**Rfc1 Replication factor C subunit 1 in Rattus norvegicus [D3ZFT1]**

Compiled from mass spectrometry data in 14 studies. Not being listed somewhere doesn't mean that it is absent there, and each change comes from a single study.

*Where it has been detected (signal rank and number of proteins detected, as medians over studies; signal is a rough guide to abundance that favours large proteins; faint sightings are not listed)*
R28 cells; no. 560 of 4200 (1 study)
heart primordium; no. 1500 of 7200 (1 study)
primitive heart tube; no. 2100 of 7100 (1 study)
astrocytes; no. 1800 of 3700 (1 study)
INS-1E cells; no. 3100 of 10000 (1 study)
RCS cells; no. 2100 of 3400 (1 study)
thymus; no. 2700 of 3800 (1 study)
cultured neuronal cells; no. 3400 of 6300 (1 study)
right atrium; no. 3500 of 5700 (1 study)
liver; no. 3400 of 5200 (2 studies, 2200 to 4600)
spinal cord; no. 4300 of 7100 (1 study)
neurointermediate lobe of pituitary; no. 5100 of 7800 (1 study)

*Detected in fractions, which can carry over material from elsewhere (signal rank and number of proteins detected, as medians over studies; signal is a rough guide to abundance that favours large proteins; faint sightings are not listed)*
INS-1E cells, membranes; no. 1500 of 9300 (1 study)

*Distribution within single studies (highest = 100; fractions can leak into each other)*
fractions of INS-1E cells: membranes 100, whole 36, nucleus 28, cytoplasm 6

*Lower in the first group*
thapsigargin 200 nM (24 h) vs untreated — rat INS-1E insulinoma cells — 1.3-fold (n=2)

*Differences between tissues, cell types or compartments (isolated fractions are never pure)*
cytoplasm vs total lysate — Rattus norvegicus INS-1E cells — 8.7-fold lower (n=3)
membrane fraction vs total lysate — Rattus norvegicus INS-1E cells — 2.2-fold higher (n=3)

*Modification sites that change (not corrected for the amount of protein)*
S108 and/or T110 phosphorylation (A0A0G2JVK8): hyperosmotic stress vs untreated — differentiated rat L6 myotubes — 2-fold lower (n=3)